**PF3D7_0729100 Allantoicase domain-containing protein in Plasmodium falciparum [C0H4Q1]**

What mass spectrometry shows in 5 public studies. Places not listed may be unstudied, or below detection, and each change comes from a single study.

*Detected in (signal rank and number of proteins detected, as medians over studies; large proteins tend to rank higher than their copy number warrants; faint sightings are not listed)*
• gametocytes | #330 of 4300 (1 study)
• cultured cells | #1300 of 3800 (2 studies, 980 to 1500)
• cultured cells (Plasmodium falciparum with Homo sapiens) | #1500 of 2500 (1 study)
• asexual blood stage (Plasmodium falciparum with Homo sapiens) | #2300 of 5900 (1 study)

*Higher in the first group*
• GID1 knockout vs wild type, in Plasmodium falciparum parasites in cultured human red blood cells, whole cell lysate: 1.8-fold (n=5)
• GID2 knockout vs wild type, in Plasmodium falciparum parasites in cultured human red blood cells, whole cell lysate: 2.2-fold (n=5)

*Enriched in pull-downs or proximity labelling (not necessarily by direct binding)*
• SPM3-BirA*-GFP pull-down vs parental control pull-down, in streptavidin pull-downs from Plasmodium falciparum 3D7-iGP stage III gametocytes grown in human erythrocytes: 2.9-fold (n=3)